# PRR13 – Poly(rC) binding protein 2, Sus scrofa [A0A8D1GAZ8]

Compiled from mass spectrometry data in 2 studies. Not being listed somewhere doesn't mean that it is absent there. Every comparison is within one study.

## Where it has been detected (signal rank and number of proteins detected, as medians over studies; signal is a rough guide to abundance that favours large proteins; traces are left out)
- vocal fold | rank 540 of 1600 (1 study)
- small intestine submucosa | rank 830 of 1300 (1 study)
- pancreatic ductal organoids | rank 2300 of 8300 (1 study)